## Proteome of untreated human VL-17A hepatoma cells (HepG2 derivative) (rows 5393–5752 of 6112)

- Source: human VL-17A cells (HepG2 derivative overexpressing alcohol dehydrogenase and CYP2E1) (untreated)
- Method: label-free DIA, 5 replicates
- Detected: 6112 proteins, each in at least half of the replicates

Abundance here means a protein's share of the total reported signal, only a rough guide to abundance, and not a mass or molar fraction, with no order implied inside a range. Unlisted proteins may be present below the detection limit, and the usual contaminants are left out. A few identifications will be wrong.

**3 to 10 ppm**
- AAR2 Protein AAR2 homolog
- ABL2 Tyrosine-protein kinase ABL2
- ABRAXAS1 BRCA1-A complex subunit Abraxas 1
- ABTB2 Ankyrin repeat and BTB/POZ domain-containing protein 2
- ACAD11 Acyl-CoA dehydrogenase family member 11
- ADA Adenosine deaminase
- ADARB1 Double-stranded RNA-specific editase 1
- ADGRG6 Adhesion G-protein coupled receptor G6
- ADNP2 Activity-dependent neuroprotector homeobox protein 2
- AEBP2 Zinc finger protein AEBP2
- AGAP1 Arf-GAP with GTPase, ANK repeat and PH domain-containing protein 1
- ALAS1 5-aminolevulinate synthase, non-specific, mitochondrial
- ALKBH3 Alpha-ketoglutarate-dependent dioxygenase alkB homolog 3
- ANKRD10 Ankyrin repeat domain-containing protein 10
- ANKRD52 Serine/threonine-protein phosphatase 6 regulatory ankyrin repeat subunit C
- ANTXR2 Anthrax toxin receptor 2
- AP5Z1 AP-5 complex subunit zeta-1
- APTX Aprataxin
- ARIH1 E3 ubiquitin-protein ligase ARIH1
- ARIH2 E3 ubiquitin-protein ligase ARIH2
- ARVCF Splicing regulator ARVCF
- ASAH2 Neutral ceramidase
- ASPHD1 Aspartate beta-hydroxylase domain-containing protein 1
- ASXL1 Polycomb group protein ASXL1
- ATG101 Autophagy-related protein 101
- ATP7A Copper-transporting ATPase 1
- ATPAF2 ATP synthase mitochondrial F1 complex assembly factor 2
- BAIAP2L2 BAR/IMD domain-containing adapter protein 2-like 2
- BBLN Bublin coiled-coil protein
- BCAS1 Breast carcinoma-amplified sequence 1
- BCORL1 BCL-6 corepressor-like protein 1
- BECN1 Beclin-1
- BEND3 BEN domain-containing protein 3
- BET1L BET1-like protein
- BRCC3 Lys-63-specific deubiquitinase BRCC36
- BRPF3 Bromodomain and PHD finger-containing protein 3
- BTBD19 BTB/POZ domain-containing protein 19
- BUB1B Mitotic checkpoint serine/threonine-protein kinase BUB1 beta
- C19orf47 Uncharacterized protein C19orf47
- CAB39 Calcium-binding protein 39
- CAMKMT Calmodulin-lysine N-methyltransferase
- CARD10 Caspase recruitment domain-containing protein 10
- CASZ1 Zinc finger protein castor homolog 1
- CCDC127 Coiled-coil domain-containing protein 127
- CCDC85C Coiled-coil domain-containing protein 85C
- CCDC90B Coiled-coil domain-containing protein 90B, mitochondrial
- CCN1 CCN family member 1
- CCNA2 Cyclin-A2
- CD109 CD109 antigen
- CD46 Membrane cofactor protein
- CD58 Lymphocyte function-associated antigen 3
- CDC20 Cell division cycle protein 20 homolog
- CDC27 Cell division cycle protein 27 homolog
- CDC42BPG Serine/threonine-protein kinase MRCK gamma
- CDCA2 Cell division cycle-associated protein 2
- CDK2AP1 Cyclin-dependent kinase 2-associated protein 1
- CDK4 Cyclin-dependent kinase 4
- CDK5RAP2 CDK5 regulatory subunit-associated protein 2
- CDR2 Cerebellar degeneration-related protein 2
- CDS1 Phosphatidate cytidylyltransferase 1
- CEP104 Centrosomal protein of 104 kDa
- CEP41 Centrosomal protein of 41 kDa
- CEP57 Centrosomal protein of 57 kDa
- CETN3 Centrin-3
- CFAP298 Cilia- and flagella-associated protein 298
- CFAP45 Cilia- and flagella-associated protein 45
- CHCHD7 Coiled-coil-helix-coiled-coil-helix domain-containing protein 7
- CIB1 Calcium and integrin-binding protein 1
- CKAP2 Cytoskeleton-associated protein 2
- CLCN2 Chloride channel protein 2
- CLSPN Claspin
- CNKSR1 Connector enhancer of kinase suppressor of ras 1
- CNNM1 Metal transporter CNNM1
- CNOT4 CCR4-NOT transcription complex subunit 4
- CNPY4 Protein canopy homolog 4
- CNST Consortin
- CNTROB Centrobin
- COA5 Cytochrome c oxidase assembly factor 5
- COG3 Conserved oligomeric Golgi complex subunit 3
- COL4A1 Collagen alpha-1(IV) chain
- COQ8B Atypical kinase COQ8B, mitochondrial
- COQ9 Ubiquinone biosynthesis protein COQ9, mitochondrial
- CP Ceruloplasmin
- CROCC Rootletin
- CSRP3 Cysteine and glycine-rich protein 3
- CUEDC2 CUE domain-containing protein 2
- CWC22 Pre-mRNA-splicing factor CWC22 homolog
- DCBLD2 Discoidin, CUB and LCCL domain-containing protein 2
- DDX19B ATP-dependent RNA helicase DDX19B
- DES Desmin
- DGKZ Diacylglycerol kinase zeta
- DOCK6 Dedicator of cytokinesis protein 6
- DONSON Protein downstream neighbor of Son
- DVL1 Segment polarity protein dishevelled homolog DVL-1
- DVL3 Segment polarity protein dishevelled homolog DVL-3
- EDEM3 ER degradation-enhancing alpha-mannosidase-like protein 3
- EHMT2 Histone-lysine N-methyltransferase EHMT2
- EIF2AK4 eIF-2-alpha kinase GCN2
- EIF2S3B Eukaryotic translation initiation factor 2 subunit 3B
- EIF4ENIF1 Eukaryotic translation initiation factor 4E transporter
- EIPR1 EARP and GARP complex-interacting protein 1
- ELOVL2 Very long chain fatty acid elongase 2
- ENTPD2 Ectonucleoside triphosphate diphosphohydrolase 2
- EPN2 Epsin-2
- ERCC6L DNA excision repair protein ERCC-6-like
- EXOC6 Exocyst complex component 6
- FAM76A Protein FAM76A
- FAM76B Protein FAM76B
- FAT1 Protocadherin Fat 1
- FBRS Probable fibrosin-1
- FBRSL1 Fibrosin-1-like protein
- FBXO28 F-box only protein 28
- FCHSD1 F-BAR and double SH3 domains protein 1
- FGD4 FYVE, RhoGEF and PH domain-containing protein 4
- FHAD1 Forkhead-associated domain-containing protein 1
- FOSL1 Fos-related antigen 1
- GATA4 Transcription factor GATA-4
- GCKR Glucokinase regulatory protein
- GHITM Growth hormone-inducible transmembrane protein
- GJB1 Gap junction beta-1 protein
- GLCE D-glucuronyl C5-epimerase
- GLRX2 Glutaredoxin-2, mitochondrial
- GMIP GEM-interacting protein
- GNAS Guanine nucleotide-binding protein G(s) subunit alpha isoforms short
- GPR107 Protein GPR107
- GRTP1 Growth hormone-regulated TBC protein 1
- GTF3A Transcription factor IIIA
- GXYLT1 Glucoside xylosyltransferase 1
- H2BC1 Histone H2B type 1-A
- HAUS3 HAUS augmin-like complex subunit 3
- HDAC5 Histone deacetylase 5
- HEATR5A HEAT repeat-containing protein 5A
- HEMK2 Methyltransferase HEMK2
- HERC1 Probable E3 ubiquitin-protein ligase HERC1
- HERC2 E3 ubiquitin-protein ligase HERC2
- HIRA Protein HIRA
- HMGN2 Non-histone chromosomal protein HMG-17
- IFIT5 Interferon-induced protein with tetratricopeptide repeats 5
- IL31RA Interleukin-31 receptor subunit alpha
- IL32 Interleukin-32
- ING5 Inhibitor of growth protein 5
- INPP5D Phosphatidylinositol 3,4,5-trisphosphate 5-phosphatase 1
- INPP5F Phosphatidylinositide phosphatase SAC2
- IREB2 Iron-responsive element-binding protein 2
- JMJD1C Probable JmjC domain-containing histone demethylation protein 2C
- KANSL1 KAT8 regulatory NSL complex subunit 1
- KAT2A Histone acetyltransferase KAT2A
- KIF13A Kinesin-like protein KIF13A
- KIF15 Kinesin-like protein KIF15
- KIF23 Kinesin-like protein KIF23
- KLF16 Krueppel-like factor 16
- LDHB L-lactate dehydrogenase B chain
- LGALSL Galectin-related protein
- LIMD1 LIM domain-containing protein 1
- LRCH4 Leucine-rich repeat and calponin homology domain-containing protein 4
- LRRC1 Leucine-rich repeat-containing protein 1
- LRRC42 Leucine-rich repeat-containing protein 42
- MAD2L1 Mitotic spindle assembly checkpoint protein MAD2A
- MAP4K3 Mitogen-activated protein kinase kinase kinase kinase 3
- MAPRE3 Microtubule-associated protein RP/EB family member 3
- MAST4 Microtubule-associated serine/threonine-protein kinase 4
- MBLAC2 Acyl-coenzyme A thioesterase MBLAC2
- MBP Myelin basic protein
- MCRIP2 MAPK regulated corepressor interacting protein 2
- MED12 Mediator of RNA polymerase II transcription subunit 12
- METTL16 RNA N(6)-adenosine-methyltransferase METTL16
- MIB2 E3 ubiquitin-protein ligase MIB2
- MLST8 Target of rapamycin complex subunit LST8
- MMP15 Matrix metalloproteinase-15
- MMS19 MMS19 nucleotide excision repair protein homolog
- MNT Max-binding protein MNT
- MPP7 MAGUK p55 subfamily member 7
- MPV17L2 Mpv17-like protein 2
- MRNIP MRN complex-interacting protein
- MRPS18C Small ribosomal subunit protein bS18m
- MSRA Mitochondrial peptide methionine sulfoxide reductase
- MTF2 Metal-response element-binding transcription factor 2
- MTMR1 Phosphatidylinositol-3-phosphate phosphatase MTMR1
- MTRF1L Peptide chain release factor 1-like, mitochondrial
- MTX2 Metaxin-2
- MXRA7 Matrix-remodeling-associated protein 7
- MYRF Myelin regulatory factor
- N4BP1 NEDD4-binding protein 1
- NAA40 N-alpha-acetyltransferase 40
- NAB1 NGFI-A-binding protein 1
- NCOA3 Nuclear receptor coactivator 3
- NCOA6 Nuclear receptor coactivator 6
- NCOA7 Nuclear receptor coactivator 7
- NDEL1 Nuclear distribution protein nudE-like 1
- NDUFAF8 NADH dehydrogenase [ubiquinone] 1 alpha subcomplex assembly factor 8
- NELFB Negative elongation factor B
- NFYA Nuclear transcription factor Y subunit alpha
- NMD3 60S ribosomal export protein NMD3
- NOL11 Nucleolar protein 11
- NOPCHAP1 NOP protein chaperone 1
- NOS1AP Carboxyl-terminal PDZ ligand of neuronal nitric oxide synthase protein
- NSRP1 Nuclear speckle splicing regulatory protein 1
- NUF2 Kinetochore protein Nuf2
- NUP188 Nucleoporin NUP188
- OGFOD3 2-oxoglutarate and iron-dependent oxygenase domain-containing protein 3
- OSBPL10 Oxysterol-binding protein-related protein 10
- PAFAH2 Platelet-activating factor acetylhydrolase 2, cytoplasmic
- PARP2 Poly [ADP-ribose] polymerase 2
- PCBP4 Poly(rC)-binding protein 4
- PCDHB5 Protocadherin beta-5
- PEX13 Peroxisomal membrane protein PEX13
- PEX3 Peroxisomal biogenesis factor 3
- PHKA2 Phosphorylase b kinase regulatory subunit alpha, liver isoform
- PIAS1 E3 SUMO-protein ligase PIAS1
- PIAS4 E3 SUMO-protein ligase PIAS4
- PIMREG Protein PIMREG
- PINX1 PIN2/TERF1-interacting telomerase inhibitor 1
- PIP5K1A Phosphatidylinositol 4-phosphate 5-kinase type-1 alpha
- PLCB1 1-phosphatidylinositol 4,5-bisphosphate phosphodiesterase beta-1
- PLCH2 1-phosphatidylinositol 4,5-bisphosphate phosphodiesterase eta-2
- PLCL1 Inactive phospholipase C-like protein 1
- PLEKHA2 Pleckstrin homology domain-containing family A member 2
- POMGNT1 Protein O-linked-mannose beta-1,2-N-acetylglucosaminyltransferase 1
- PPP1R11 E3 ubiquitin-protein ligase PPP1R11
- PRDM15 PR domain zinc finger protein 15
- PRKRIP1 PRKR-interacting protein 1
- PRMT6 Protein arginine N-methyltransferase 6
- PTDSS2 Phosphatidylserine synthase 2
- PTPRZ1 Receptor-type tyrosine-protein phosphatase zeta
- PXN Paxillin
- RAB12 Ras-related protein Rab-12
- RAB3B Ras-related protein Rab-3B
- RALGAPA1 Ral GTPase-activating protein subunit alpha-1
- RAP2C Ras-related protein Rap-2c
- RBL2 Retinoblastoma-like protein 2
- RBSN Rabenosyn-5
- RC3H1 Roquin-1
- RELB Transcription factor RelB
- RFXAP Regulatory factor X-associated protein
- RHBDD1 Rhomboid-related protein 4
- RIGI Antiviral innate immune response receptor RIG-I
- RIPOR1 Rho family-interacting cell polarization regulator 1
- RMND1 Required for meiotic nuclear division protein 1 homolog
- RNASEH1 Ribonuclease H1
- RNF167 E3 ubiquitin-protein ligase RNF167
- RNPC3 RNA-binding region-containing protein 3
- RPP21 Ribonuclease P protein subunit p21
- RPP30 Ribonuclease P protein subunit p30
- RRM2B Ribonucleoside-diphosphate reductase subunit M2 B
- RSAD1 Radical S-adenosyl methionine domain-containing protein 1, mitochondrial
- RUFY2 RUN and FYVE domain-containing protein 2
- RUSF1 RUS family member 1
- SALL1 Sal-like protein 1
- SALL2 Sal-like protein 2
- SAPCD2 Suppressor APC domain-containing protein 2
- SARG Specifically androgen-regulated gene protein
- SBF2 Myotubularin-related protein 13
- SCAMP2 Secretory carrier-associated membrane protein 2
- SCARF2 Scavenger receptor class F member 2
- SCFD2 Sec1 family domain-containing protein 2
- SDCCAG8 Serologically defined colon cancer antigen 8
- SEM1 26S proteasome complex subunit SEM1
- SEPTIN6 Septin-6
- SERP1 Stress-associated endoplasmic reticulum protein 1
- SETD2 Histone-lysine N-methyltransferase SETD2
- SETX Probable helicase senataxin
- SH3PXD2A SH3 and PX domain-containing protein 2A
- SHF SH2 domain-containing adapter protein F
- SKIC8 Superkiller complex protein 8
- SLBP Histone RNA hairpin-binding protein
- SLC27A1 Long-chain fatty acid transport protein 1
- SLC2A1 Solute carrier family 2, facilitated glucose transporter member 1
- SLC35F6 Solute carrier family 35 member F6
- SLC44A1 Choline transporter-like protein 1
- SLFN5 Schlafen family member 5
- SMARCAD1 SWI/SNF-related matrix-associated actin-dependent regulator of chromatin subfamily A containing DEAD/H box 1
- SP110 Sp110 nuclear body protein
- SPC25 Kinetochore protein Spc25
- SPCS3 Signal peptidase complex subunit 3
- SPECC1 Cytospin-B
- SPRYD3 SPRY domain-containing protein 3
- SPRYD4 SPRY domain-containing protein 4
- SRARP Steroid receptor-associated and regulated protein
- SRCIN1 SRC kinase signaling inhibitor 1
- SRD5A3 Polyprenal reductase
- SREBF1 Sterol regulatory element-binding protein 1
- SRGAP1 SLIT-ROBO Rho GTPase-activating protein 1
- ST3GAL1 CMP-N-acetylneuraminate-beta-galactosamide-alpha-2,3-sialyltransferase 1
- STAT5B Signal transducer and activator of transcription 5B
- STK11IP Serine/threonine-protein kinase 11-interacting protein
- SYNPO Synaptopodin
- SZRD1 SUZ RNA-binding domain-containing
- TAF3 Transcription initiation factor TFIID subunit 3
- TANK TRAF family member-associated NF-kappa-B activator
- TAOK1 Serine/threonine-protein kinase TAO1
- TBC1D12 TBC1 domain family member 12
- TBCD Tubulin-specific chaperone D
- TBK1 Serine/threonine-protein kinase TBK1
- TEAD3 Transcriptional enhancer factor TEF-5
- TEP1 Telomerase protein component 1
- TFAP4 Transcription factor AP-4
- TFPT TCF3 fusion partner
- TGFBR3 Transforming growth factor beta receptor type 3
- THAP4 Peroxynitrite isomerase THAP4
- TICAM2/TMED7 TIR domain-containing adapter molecule 2
- TLE1 Transducin-like enhancer protein 1
- TM9SF2 Transmembrane 9 superfamily member 2
- TMEM106B Transmembrane protein 106B
- TMEM11 Transmembrane protein 11, mitochondrial
- TMEM131 Transmembrane protein 131
- TMEM245 Transmembrane protein 245
- TMEM51 Transmembrane protein 51
- TMEM59L Transmembrane protein 59-like
- TMX4 Thioredoxin-related transmembrane protein 4
- TNFAIP8L1 Tumor necrosis factor alpha-induced protein 8-like protein 1
- TNFRSF10A Tumor necrosis factor receptor superfamily member 10A
- TNRC6A Trinucleotide repeat-containing gene 6A protein
- TNRC6C Trinucleotide repeat-containing gene 6C protein
- TOR1A Torsin-1A
- TPCN1 Two pore channel protein 1
- TPRG1L Tumor protein p63-regulated gene 1-like protein
- TRAFD1 TRAF-type zinc finger domain-containing protein 1
- TRAPPC11 Trafficking protein particle complex subunit 11
- TSC1 Hamartin
- TSEN2 tRNA-splicing endonuclease subunit Sen2
- TTC39C Tetratricopeptide repeat protein 39C
- TTK Dual specificity protein kinase TTK
- TXNDC15 Thioredoxin domain-containing protein 15
- TXNIP Thioredoxin-interacting protein
- TXNL4A Thioredoxin-like protein 4A
- UAP1 UDP-N-acetylhexosamine pyrophosphorylase
- UBE2F NEDD8-conjugating enzyme UBE2F
- UBE2G1 Ubiquitin-conjugating enzyme E2 G1
- UBE2H Ubiquitin-conjugating enzyme E2 H
- UBN2 Ubinuclein-2
- UBXN10 UBX domain-containing protein 10
- USP28 Ubiquitin carboxyl-terminal hydrolase 28
- USP48 Ubiquitin carboxyl-terminal hydrolase 48
- VAMP5 Vesicle-associated membrane protein 5
- VPS51 Vacuolar protein sorting-associated protein 51 homolog
- WASHC4 WASH complex subunit 4
- WDR59 GATOR2 complex protein WDR59
- WIPI1 WD repeat domain phosphoinositide-interacting protein 1
- YKT6 Synaptobrevin homolog YKT6
- ZC3H12C Probable ribonuclease ZC3H12C
- ZC3HC1 Zinc finger C3HC-type protein 1
- ZCCHC4 rRNA N(6)-adenosine-methyltransferase ZCCHC4
- ZCRB1 Zinc finger CCHC-type and RNA-binding motif-containing protein 1
- ZFAND2B AN1-type zinc finger protein 2B
- ZFPM1 Zinc finger protein ZFPM1
- ZFTRAF1 Zinc finger TRAF-type-containing protein 1
- ZKSCAN1 Zinc finger protein with KRAB and SCAN domains 1
- ZMAT3 Zinc finger matrin-type protein 3
- ZMYND11 Zinc finger MYND domain-containing protein 11
- ZNF143 Zinc finger protein 143
- ZNF185 Zinc finger protein 185
- ZNF217 Zinc finger protein 217
- ZNF280D Zinc finger protein 280D
- ZNF48 Zinc finger protein 48
- ZNF616 Zinc finger protein 616
- ZNF652 Zinc finger protein 652
- ZNF66 Zinc finger protein 66
- ZNF770 Zinc finger protein 770
- ZNHIT2 Zinc finger HIT domain-containing protein 2
- ZWINT Outer kinetochore KNL1 complex subunit ZWINT